== Arabidopsis thaliana ACR12 ACT domain-containing protein ACR12 ==

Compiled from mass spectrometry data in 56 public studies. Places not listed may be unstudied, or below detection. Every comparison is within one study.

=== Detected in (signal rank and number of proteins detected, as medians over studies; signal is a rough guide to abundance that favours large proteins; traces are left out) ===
- mature pollen; #210 of 3700 (1 study)
- root; #460 of 4800 (7 studies, 110 to 690)
- rosette; #760 of 3800 (3 studies, 640 to 990)
- shoot; #880 of 4400 (5 studies, 310 to 1400)
- seedling; #860 of 3900 (20 studies, middle half 620 to 1300)
- leaf epidermis; #1000 of 3700 (1 study)
- whole plant; #1100 of 4600 (5 studies, 850 to 1400)
- leaf; #890 of 2800 (11 studies, middle half 800 to 920)
- cell suspension culture; #1400 of 4800 (1 study)
- leaf epidermis (Arabidopsis thaliana with Fusarium graminearum); #1300 of 3600 (1 study)
- seedling (Arabidopsis thaliana with Actinacidiphila cocklensis); #1300 of 2400 (1 study)
- seedling (Arabidopsis thaliana with Actinacidiphila bryophytorum); #1300 of 2400 (1 study)
- seed; #3200 of 7800 (1 study)

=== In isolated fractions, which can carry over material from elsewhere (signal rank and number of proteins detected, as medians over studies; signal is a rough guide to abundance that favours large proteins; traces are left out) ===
- hypocotyl, cytosol; #760 of 2900 (1 study)
- cell suspension culture, soluble fraction; #1600 of 6000 (1 study)

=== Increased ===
- 72 h vs 48 h after imbibition — seeds of Arabidopsis thaliana Col-0 — 2.5× (n=3)
- gun1-101 clpc1 double mutant (20 days) vs wild type (11 days) — seedlings of Arabidopsis thaliana Col-0 — 1.5× (n=3)
- 72 h white light vs 0 h (etiolated) — whole seedlings of Arabidopsis thaliana Col-0 grown 3 days in the dark — 1.9× (n=3)
- 96 h white light vs 0 h (etiolated) — whole seedlings of Arabidopsis thaliana Col-0 grown 3 days in the dark — 1.7× (n=3)
- 150 mM NaCl for 2 days vs untreated, in Col-0 — seedlings of Arabidopsis thaliana Col-0 — 2.4× (n=3)
- nitrogen starvation vs control with nitrogen — Arabidopsis thaliana Col-0 plants — 1.7× (n=4)
- nitrogen starvation vs control with nitrogen, in atg5 knockout — Arabidopsis thaliana plants — 1.5× (n=4)
- nitrogen starvation vs control with nitrogen, in atg7 knockout — Arabidopsis thaliana plants — 1.7× (n=4)
- nitrogen starvation vs control with nitrogen, in atg8 nine-gene mutant — Arabidopsis thaliana plants — 1.6× (n=4)

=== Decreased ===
- phosphate vs phosphate-starved — Arabidopsis thaliana suspension cell cultures — 2.1× (n=4)
- phosphate vs phosphite — Arabidopsis thaliana suspension cell cultures — 1.7× (n=4)
- Cvi-0 vs Col-0, imbibed seeds, polysomal fraction — seeds of Arabidopsis thaliana accession Cvi-0 vs seeds of Arabidopsis thaliana accession Col-0 — 1.8× (n=3)

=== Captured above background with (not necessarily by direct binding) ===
- Tic22-TurboID vs no TurboID, Col-0, high light — streptavidin pull-downs of biotinylated proteins from leaves of Arabidopsis thaliana plants — 5.9× (n=3)
- SWP73B-YFP pull-down vs YFP-only control — anti-GFP pull-downs from three-week-old Arabidopsis thaliana plants — 2.1× (n=6)
- SWI3D-YFP pull-down vs YFP-only control — anti-GFP pull-downs from three-week-old Arabidopsis thaliana plants — 3.4× (n=3)